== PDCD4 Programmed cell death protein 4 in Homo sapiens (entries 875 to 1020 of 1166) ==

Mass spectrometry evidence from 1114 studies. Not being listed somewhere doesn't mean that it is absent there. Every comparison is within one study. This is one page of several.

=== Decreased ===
• human HEK293 wild-type cells; hypoxia (1% O2, 1 week) vs normoxia (21% O2): 3.1x (n=3)
• human HEK293T cells; POMGNT1 knockout vs wild type: 2.6x (n=5)
• human HEK293T cells; chronic heat stress 39 °C for 4 days vs 37 °C, Hsp90α knockout: 2x (n=3)
• human HEK293T cells; chronic heat stress 39 °C for 4 days vs 37 °C, Hsp90β knockout: 1.6x (n=3)
• human HEK293T cells; MG132 vs DMSO in cysteine-free medium: 2.2x (n=4)
• human HepG2 hepatoma cells; diclofenac plus interleukin-6 vs interleukin-6 alone: 1.7x (n=3)
• human HepG2 hepatoma cells; diclofenac vs DMSO vehicle: 1.7x (n=3)
• human HFF-1 foreskin fibroblasts; HCMV infection (48 h) vs mock, in wild-type cells: 4x (n=4)
• human HFF-1 foreskin fibroblasts; HCMV infection (72 h) vs mock, in wild-type cells: 14x (n=4)
• human HFF-1 foreskin fibroblasts; HCMV infection (48 h) vs mock, in ZAP knockout cells: 5.4x (n=4)
• human HFF-1 foreskin fibroblasts; HCMV infection (72 h) vs mock, in ZAP knockout cells: 8.1x (n=4)
• human HFFF-TERT fibroblasts; vaccinia virus 4 h vs 18 h mock: 1.6x (n=3)
• human HFFF-TERT fibroblasts; vaccinia virus 6 h vs 18 h mock: 1.6x (n=3)
• human HFFF-TERT fibroblasts; vaccinia virus 8 h vs 18 h mock: 1.5x (n=3)
• human HFFF-TERT fibroblasts; vaccinia virus 12 h vs 18 h mock: 1.6x (n=3)
• human HFFF-TERT fibroblasts; vaccinia virus 18 h vs 18 h mock: 1.7x (n=3)
• human HFFF-TERT telomerase-immortalised foreskin fibroblasts; MVA infection (8 h) vs mock-infected: 1.9x (n=2)
• human HFFF-TERT telomerase-immortalised foreskin fibroblasts; MVA infection (12 h) vs mock-infected: 2.3x (n=2)
• human HFFF-TERT telomerase-immortalised foreskin fibroblasts; MVA infection (18 h) vs mock-infected: 1.7x (n=2)
• human HMC3 microglial cells; narciclasine (24 h) vs DMSO: 20x (n=3)
• human HMC3 microglia cells; PLD3 knockout vs wild type: 1.6x (n=3)
• human Hs578T breast cancer cells; CD44 siRNA knockdown vs control: 1.9x (n=3)
• human HT-1080 cells; NCGC-6782 (1 µM, 24 h) vs DMSO: 1.7x (n=4)
• human hTERT-RPE-1 cells synchronised with palbociclib; 6 h (S phase) vs 0 h after release from palbociclib arrest: 1.6x (n=2)
• human hTERT-RPE-1 cells synchronised with palbociclib; 10 h (G2) vs 0 h after release from palbociclib arrest: 1.6x (n=2)
• human hTERT-RPE-1 cells synchronised with palbociclib; 15 h (M/early G1) vs 0 h after release from palbociclib arrest: 1.5x (n=2)
• human Huh7 hepatoma cells; MERS-CoV infection (24 h) vs mock: 2.2x (n=3)
• human imBMEP-A immortalized bone marrow erythroid progenitor cells; day 7 vs day 0 of differentiation: 1.6x (n=8)
• proliferative early-passage human IMR90 lung fibroblasts; Inflachromene (5 days) vs untreated: 2.1x (n=3)
• day-12 induced neurons derived from human H9 embryonic stem cells; ATG12 knockout vs wild type: 1.3x (n=3)
• human induced pluripotent stem cells 201B7 vs human dermal fibroblasts HDF1388 in culture; iPSC 201B7 vs parental dermal fibroblasts: 3.3x (n=3)
• laser-microdissected inner epidermis (excluding stratum corneum) of human skin biopsies; lesional vs non-lesional skin of psoriasis patients: 2.7x (n=8)
• laser-microdissected inner epidermis (excluding stratum corneum) of human skin biopsies; lesional psoriasis skin vs healthy control skin: 2.6x (n=8)
• human iPSC-derived cardiomyocytes; day 60 vs day 5 of maturation, cTnC D65A mutant: 2x (n=3)
• human KOLF2.1J iPSCs differentiated into neurons in culture; day 14 of neuronal differentiation vs undifferentiated iPSCs: 2.4x (n=5)
• human KOLF2.1J iPSCs differentiated into neurons in culture; day 21 of neuronal differentiation vs undifferentiated iPSCs: 2.1x (n=5)
• human NGN3-inducible iPSC-derived neurons (NGN3m line) differentiated in culture; day 5 vs day 3 of doxycycline-induced NGN3 differentiation: 2.6x (n=3)
• human iPSC-derived (KOLF2.1J) neurons differentiated for 21 days; HSV-1 (MOI 0.1, 5 days) vs mock infection: 1.5x (n=3)
• human Ff-I01 iPSCs differentiated into hepatocyte-like cells in 2D culture; day 11 of differentiation vs day 0 iPSCs: 1.8x (n=3)
• human Ff-I01 iPSCs differentiated into hepatocyte-like cells in 2D culture; day 13 of differentiation vs day 0 iPSCs: 2.3x (n=3)
• human Ff-I01 iPSCs differentiated into hepatocyte-like cells in 2D culture; day 17 of differentiation vs day 0 iPSCs: 2.6x (n=2)
• human Ff-I01 iPSCs differentiated into hepatocyte-like cells in 2D culture; day 21 of differentiation vs day 0 iPSCs: 2.2x (n=3)
• human JeKo-1 mantle cell lymphoma cells with CRISPR activation; CTL019 CAR-T cells (3 days) vs no CAR-T cells, non-targeting control: 3.5x (n=3)
• human JMSU1 bladder cancer cells; erdafitinib-resistant vs parental: 2.9x (n=3)
• human Jurkat T cells; activation for 6 h vs unstimulated: 2.3x (n=3)
• human Jurkat T cells; activation for 18 h vs unstimulated: 2.4x (n=3)
• human K029A melanoma cells; pitavastatin plus GGPP vs pitavastatin alone, in BRAF-inhibitor resistant cells: 2x (n=3)
• liver tissue of patients with metastatic colorectal cancer vs colon tissue of patients with metastatic colorectal cancer; liver metastasis vs normal adjacent colon mucosa: 4.2x (n=4)
• human LNCaP prostate cancer cells vs human RWPE-1 benign prostate epithelial cells; LNCaP prostate cancer cells vs benign RWPE-1 cells, both in MEM: 1.8x (n=3)
• human LNCaP cells grown in charcoal-stripped serum medium; 10 nM R1881 vs ethanol vehicle: 1.7x (n=3)
• human LUHMES cells differentiated towards neurons in culture; day 15 of differentiation vs day 0, wild type: 1.6x (n=3)
• human LX2 hepatic stellate cells; TGFb vs serum-free medium alone: 1.6x (n=3)
• laser-microdissected cells from FFPE lymph node tissue of a patient with composite lymphoma; classical Hodgkin lymphoma cells vs germinal centre B cells: 2.4x (n=4, technical repeats)
• FACS-sorted green-labelled human M1B26 cells (transformed MCF10A derivative) vs FACS-sorted red-labelled human MCF10A breast epithelial cells; transformed M1B26 cells vs MCF10A cells: 1.8x (n=5)
• monocyte-derived myeloid cells from healthy human blood donors vs monocytes from healthy human blood donors; M1 macrophages vs monocytes: 5.2x (n=3)
• monocyte-derived myeloid cells from healthy human blood donors vs monocytes from healthy human blood donors; M2 macrophages vs monocytes: 2.4x (n=3)
• IL-2 expanded human MAIT cells isolated from blood and cultured; stimulation (anti-CD3/CD28, IL-12, IL-18, 18 h) vs IL-2 only: 4.6x (n=4)
• human MCF10A cells; TGF-β1 (10 days) vs untreated: 2.2x (n=2)
• human MCF7 breast cancer cells; co-culture with MDA-MB-231 cells (24 h, Transwell) vs culture alone: 1.5x (n=3)
• human MCF-7 breast cancer cells; FGF2 (24 h) vs control: 4.1x (n=3)
• human MCF-7 breast cancer cells; FGF4 (24 h) vs control: 5.1x (n=3)
• human MCF7 breast cancer cells; long-term estrogen-deprived (LTED) vs parental, both serum-starved and unstimulated: 3.2x (n=3)
• human MCF7 breast cancer cells; tamoxifen-resistant (TAMR) vs parental, both serum-starved and unstimulated: 2.5x (n=3)
• human MD55A3 melanoma cells; IFNγ (250 U/ml, 48 h) vs untreated: 8.6x (n=2)
• human MDA-MB-231 breast cancer cells; Melbourne Medium vs conventional DMEM, both in 2D culture: 1.6x (n=4)
• human MDA-MB-231 breast cancer cells; CX-5461 (18 h) vs untreated: 2x (n=5)
• human MDA-MB-231 breast cancer cells; BMH-21 (18 h) vs untreated: 2x (n=5)
• human MDA-MB-231 breast cancer cells vs human MCF-10A breast epithelial cells; MDA-MB-231 triple-negative breast cancer cells vs non-tumorigenic MCF-10A cells: 12x (n=9)
• human MDA-MB-468 breast cancer cells; CD44 siRNA knockdown vs control: 1.7x (n=3)
• Mel-167 circulating melanoma tumor cell line with doxycycline-inducible CTTN shRNA; doxycycline-induced CTTN knockdown vs uninduced: 1.7x (n=3)
• human MM.1S multiple myeloma cells; E14 (1 µM, 18 h) vs DMSO: 1.7x (n=4)
• CD14+ monocytes purified from human peripheral blood and cultured 4 h in RPMI with 5% FCS; LPS (100 ng/ml, 4 h) vs unstimulated: 1.9x (n=5)
• human monocyte-derived M0 macrophages differentiated in culture with M-CSF; extracellular ORF8 (48 h) vs mock: 1.7x (n=3)
• primary human myotubes differentiated in culture from skeletal muscle myoblasts in serum-free medium; IGF1 supplementation vs none, day 5 of differentiation: 1.6x (n=4)
• primary human myotubes differentiated in culture from skeletal muscle myoblasts in serum-free medium; day 10 vs day 1 of differentiation, without IGF1: 2.4x (n=4)
• primary human myotubes differentiated in culture from skeletal muscle myoblasts in serum-free medium; day 10 vs day 1 of differentiation, with IGF1: 2.3x (n=4)
• primary human nasal epithelial cells differentiated at air-liquid interface; SARS-CoV-2 infection (72 h) vs mock infection: 2.2x (n=6)
• human NB1 neuroblastoma cells; ALKAL2 (24 h) vs untreated: 1.8x (n=2)
• human NCI-H510 small cell lung cancer cells with doxycycline-inducible ONECUT2; ONECUT2 induction with doxycycline vs uninduced: 1.6x (n=4)
• human OMM2.5 uveal melanoma cells expressing Cas9 with a doxycycline-inducible CDS2 sgRNA; doxycycline-induced CDS2 knockout vs DMSO vehicle: 1.4x (n=3)
• formalin-fixed paraffin-embedded pancreas tissue from people; pancreatoblastoma vs normal: 2.2x (n=9)
• formalin-fixed paraffin-embedded pancreas tissue from people; pancreatic ductal adenocarcinoma vs normal: 12x (n=9)
• human PaTu-8902 pancreatic cancer cells; 500 nM brequinar (7 days) vs DMSO: 1.3x (n=3)
• human PC3 prostate cancer cells vs human RWPE-1 benign prostate epithelial cells; PC3 prostate cancer cells vs benign RWPE-1 cells, both in MEM: 17x (n=3)
• bioprinted 3D vascularized placenta barrier tissue models made from primary human trophoblasts and stroma cells; late-stage vs early-stage model: 1.7x (n=3)
• laser-microdissected cells from formalin-fixed prostate tissue of a patient with signet ring cell carcinoma; signet ring carcinoma cells vs non-cancerous epithelial cells: 2.9x (n=3)
• human RD embryonal rhabdomyosarcoma cells; STAU1 knockdown vs control: 1.9x (n=3)
• human ReNcell neural stem cells differentiated into neurons; day 18 vs day 0 of neuronal induction, 2D culture: 2x (n=2)
• human ReNcell neural stem cells differentiated into neurons; day 8 vs day 0 of neuronal induction, 3D culture: 1.4x (n=2)
• human ReNcell neural stem cells differentiated into neurons; day 18 vs day 0 of neuronal induction, 3D culture: 1.5x (n=2)
• human induced pluripotent stem cell-derived retinal pigment epithelium monolayers; 12 h after enzymatic dissociation vs undissociated monolayer: 2.9x (n=3)
• human RKO colon carcinoma cells; vemurafenib-resistant vs vemurafenib-sensitive parental cells: 1.7x (n=7)
• human RPE1 cells arrested in G1 with palbociclib; palbociclib alone (enlarged) vs palbociclib plus Torin1 for 6 days: 1.4x (n=3)
• human SH-SY5Y neuroblastoma cells; retinoic acid (7 days) vs vehicle: 3.2x (n=3)
• human SH-SY5Y neuroblastoma cells; differentiated vs undifferentiated, wild type: 1.6x (n=3)
• human SH-SY5Y neuroblastoma cells; FT671 vs DMSO, undifferentiated: 2.4x (n=3)
• human SH-SY5Y neuroblastoma cells; retinoic acid in 10% FBS for 6 days vs undifferentiated: 2.4x (n=3)
• human SH-SY5Y neuroblastoma cells; retinoic acid then retinoic acid plus TPA in 10% FBS for 6 days vs undifferentiated: 2.2x (n=3)
• human SH-SY5Y neuroblastoma cells; retinoic acid in 3% FBS for 6 days vs undifferentiated: 1.8x (n=3)
• human SH-SY5Y neuroblastoma cells; retinoic acid then retinoic acid plus TPA in 3% FBS for 6 days vs undifferentiated: 1.5x (n=3)
• human SK-BR-3 breast cancer cells; lapatinib plus human serum vs lapatinib alone: 2.2x (n=2)
• human SKBR3 cells; 10-fold excess cysteine vs complete medium (24 h): 1.6x (n=3)
• full-thickness skin biopsies from leg wounds of healthy older adults; 2 days after wounding vs 1 day after wounding: 1.5x (n=14)
• full-thickness skin biopsies from leg wounds of healthy older adults; 7 days after wounding vs 1 day after wounding: 1.4x (n=14)
• human SK-N-BE2 neuroblastoma cells; VZV infection (48 h) vs uninfected: 1.7x (n=12)
• human SK-N-BE2 neuroblastoma cells; VZV infection (22 h) vs uninfected: 2.2x (n=4)
• human SK-N-BE2 neuroblastoma cells; VZV infection (30 h) vs uninfected: 2.2x (n=4)
• human SK-N-SH neuroblastoma cells; Japanese encephalitis virus infection vs mock: 2.8x (n=3)
• human SK-N-SH neuroblastoma cells; West Nile virus infection vs mock: 2.3x (n=3)
• human SNU-C5 colorectal cancer cells; IFNγ priming vs no priming, both infected with EPEC-0 for 2 h: 1.6x (n=2)
• human SUM159 breast cancer cells; MZ1-resistant vs parental: 2.2x (n=4)
• human T47D breast cancer cells; FGF1 for 72 h vs untreated, FGFR2 knockout: 1.6x (n=3)
• intact dorsal forebrain-enriched telencephalic organoids grown from human H9 embryonic stem cells; day 90 vs day 60: 1.4x (n=3)
• human THP-1 cells; Semliki Forest virus infection vs mock: 7.8x (n=4)
• PMA-differentiated human THP-1 macrophages; MVA infection (12 h) vs mock-infected (12 h): 1.7x (n=2)
• PMA-differentiated human THP-1 macrophages; MVA infection with cytosine arabinoside (12 h) vs mock-infected (12 h): 1.6x (n=2)
• human U1 promonocytic cells latently infected with HIV-1; DON vs untreated: 2.4x (n=3)
• human U1 promonocytic cells latently infected with HIV-1; DON plus prostratin vs untreated: 2.6x (n=3)
• human U251 glioblastoma cells; 10 µM ALGERNON (72 h) vs untreated: 1.7x (n=3)
• human U251 glioblastoma cells under continuous temozolomide treatment; temozolomide for 3 days vs untreated: 2.9x (n=5)
• human U251 glioblastoma cells under continuous temozolomide treatment; temozolomide for 6 days vs untreated: 7.2x (n=5)
• human U251 glioblastoma cells under continuous temozolomide treatment; temozolomide for 10 days vs untreated: 3.3x (n=5)
• human U251 glioblastoma cells under continuous temozolomide treatment; temozolomide for 21 days vs untreated: 5.5x (n=5)
• human U937 promonocytic cells; DON vs untreated: 2.9x (n=3)
• human U937 promonocytic cells; DON plus prostratin vs untreated: 3x (n=3)
• human VL-17A cells (HepG2 derivative overexpressing alcohol dehydrogenase and CYP2E1); 100 mM ethanol for 48 h vs untreated: 1.6x (n=5)

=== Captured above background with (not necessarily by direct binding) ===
• human cells expressing BirA-FLAG fusion proteins, biotin-labelled proteins; EIF4A2-BirA-FLAG BioID vs empty BirA-FLAG BioID: 15x (n=2)
• human cells expressing BirA-FLAG fusion proteins, biotin-labelled proteins; EIF4A2-BirA-FLAG BioID vs EGFP-BirA-FLAG BioID: 58x (n=2)
• streptavidin pull-downs of biotinylated proteins from fixed human cultured cells; XIST RNA FISH+ labeling vs control: 2.1x (n=3)
• tagged-bait pull-downs from human Flp-In T-REx 293 cells; ADAR1 p150 EAA mutant bait vs GFP control bait, no interferon: 4.9x (n=3)
• BioID proximity-labeling pull-downs from human Flp-In T-REx 293 cells; BirA-ADAR1 p110 vs BirA-GFP, both poly(I:C) treated: quantified only in p110 poly(I:C) (n=3)
• StrepTactin pull-downs from human HEK293 Flp-In T-REx cells; wild-type FUBI-eS30-StHA pull-down vs HASt-GFP pull-down: quantified only in FUBI-eS30 WT (n=3)
• StrepTactin pull-downs from human HEK293 Flp-In T-REx cells; G73,74A FUBI-eS30-StHA pull-down vs HASt-GFP pull-down: quantified only in G73,74A mutant (n=3)
• StrepTactin pull-downs from human HEK293 Flp-In T-REx cells; G74V FUBI-eS30-StHA pull-down vs HASt-GFP pull-down: quantified only in G74V mutant (n=3)
• proximity-labelled proteins in human Flp-In T-REx 293 UPF3B knockout cells; TurboID-UPF3B wild type vs TurboID control: quantified only in UPF3B wild type (n=3)
• streptavidin pull-downs of APEX2-labelled proteins from human HEK293T cells expressing APEX2 fusion constructs; wild-type ZFP36L1-APEX2 pull-down vs GFP-APEX2 control: 2.1x (n=3)
• anti-HA pull-downs from human HEK293T cells transiently expressing HA-tagged proteins; HA-PRRC2B long pull-down vs HA-mCherry control: quantified only in PRRC2B long (n=4)
• streptavidin pull-downs of biotinylated proteins from human MRC-5/hTERT lung fibroblasts expressing TurboID fusions; IRF9-TurboID vs TurboID-GFP, both with IFN-α2 for 20 min: quantified only in IRF9 20 min (n=3)
• streptavidin pull-downs of biotinylated proteins from human MRC-5/hTERT lung fibroblasts expressing TurboID fusions; IRF9-TurboID vs TurboID-GFP, both with IFN-α2 for 120 min: 11x (n=3)
• streptavidin pull-downs from human SH-SY5Y cells stably expressing myc-APEX2-CCNF; APEX2-CCNF biotinylation with biotin-phenol vs without biotin-phenol: 2.7x (n=3)
• nucleic acid affinity pull-downs from lysates of human THP-1 cells; 5' cap0 dsRNA vs 5' hydroxyl dsRNA: 21x (n=4)

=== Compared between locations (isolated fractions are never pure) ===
• Homo sapiens; embryonal carcinoma cells vs foreskin fibroblasts: 2.2x lower (n=3)
• Homo sapiens; primary adipocytes vs stromal vascular fraction: 2.4x lower (n=7)
• archival FFPE triple-negative breast cancer tissue, laser-microdissected cellular neighborhoods; immune-enriched vs tumor-enriched cellular neighborhood: 6.2x lower (n=4)
• FACS-sorted T cell populations from peripheral blood of healthy adult volunteers; MAIT cells vs non-MAIT CD3+ T cells: 1.5x higher (n=3)
• Homo sapiens CD4+ T cells; nucleus vs cytosol, resting cells: 6x lower (n=3)